Title: Saccharomyces cerevisiae SEC23 (Protein transport protein SEC23)

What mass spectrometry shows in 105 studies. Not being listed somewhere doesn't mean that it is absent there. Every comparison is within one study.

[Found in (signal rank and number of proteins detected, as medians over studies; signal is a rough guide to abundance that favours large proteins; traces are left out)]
• meiotic cells | #390 of 2600 (1 study)
• cultured cells | #450 of 2900 (89 studies, middle half 350 to 560)
• colonies | #530 of 2500 (1 study)

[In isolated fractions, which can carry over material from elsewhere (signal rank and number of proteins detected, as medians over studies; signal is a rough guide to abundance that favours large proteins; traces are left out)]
• cultured cells, crude membranes | #94 of 3500 (1 study)
• cultured cells, 24,000 g pellet | #130 of 3400 (1 study)
• cultured cells, 12,000 g pellet | #160 of 3600 (1 study)
• cultured cells, 78,000 g pellet | #170 of 2800 (1 study)
• cultured cells, 6,000 g pellet | #380 of 4000 (1 study)
• cultured cells, 1,000 g pellet | #390 of 3900 (1 study)
• cultured cells, insoluble fraction | #370 of 3000 (2 studies, 350 to 390)
• cultured cells, 3,000 g pellet | #420 of 3900 (1 study)
• cultured cells, soluble fraction | #420 of 2700 (3 studies, 310 to 420)
• cultured cells, mitochondria | #510 of 3500 (2 studies, 250 to 770)
• cultured cells, vacuoles | #330 of 1200 (2 studies, 320 to 330)
• cultured cells, carbonate-washed membranes | #520 of 2900 (1 study)
• cultured cells, ribosomes | #460 of 1900 (1 study)
• cultured cells, nucleus | #650 of 3400 (2 studies, 590 to 710)
• cultured cells, chromatin | #750 of 4000 (1 study)
• cultured cells, cytosol | #660 of 2600 (1 study)
• cultured cells, vacuolar membrane | #780 of 2600 (1 study)

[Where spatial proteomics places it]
• Golgi apparatus | yeast cells

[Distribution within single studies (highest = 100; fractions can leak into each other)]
• fractions of cultured cells: crude membranes 100, whole 36, carbonate-washed membranes 34, ER membranes, Rtn1 immunoisolation 23
• fractions of cultured cells: 100 kDa filter retentate 100, 50 kDa filter retentate 58, 30 kDa filter retentate 36
• fractions of cultured cells: 24,000 g pellet 100, 78,000 g pellet 69, 12,000 g pellet 63, 1,000 g pellet 33, down to cytosol 10

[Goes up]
• Sam37 S194E,S199E,T201E phosphomimetic mutant vs wild type, both at 37 °C, in mitochondria isolated from Saccharomyces cerevisiae YPH499 cells: 1.6× (n=4)

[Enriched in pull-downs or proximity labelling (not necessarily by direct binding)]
• Pwp2-GFP pull-down vs GFP alone, both with b2-DHFR clogger induced, in GFP-Trap pull-downs from baker's yeast cells: quantified only in Pwp2 clogger (n=4)
• Utp18-GFP pull-down vs GFP alone, both with b2-DHFR clogger induced, in GFP-Trap pull-downs from baker's yeast cells: quantified only in Utp18 clogger (n=4)
• Tom6 wild-type trap-peptide pull-down vs cysteine-blocked control beads, in pull-downs with peptide-coupled SulfoLink beads from cytosolic fractions of Saccharomyces cerevisiae grown on glycerol medium: 5.7× (n=3)

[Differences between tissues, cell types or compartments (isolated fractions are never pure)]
• pellet vs supernatant fraction, unstressed, in high-speed sedimentation fractions of cross-linked lysate of Saccharomyces cerevisiae cells expressing Myc-tagged Tpk3: 2.4× lower (n=3)
• Elo3-isolated ER membranes vs whole cell lysate, in Saccharomyces cerevisiae cells expressing Elo3 bait grown in SCD complete medium: 2.2× lower (n=3)
• Rtn1-isolated ER membranes vs whole cell lysate, in Saccharomyces cerevisiae cells expressing Rtn1 bait grown in SCD complete medium: 1.9× lower (n=3)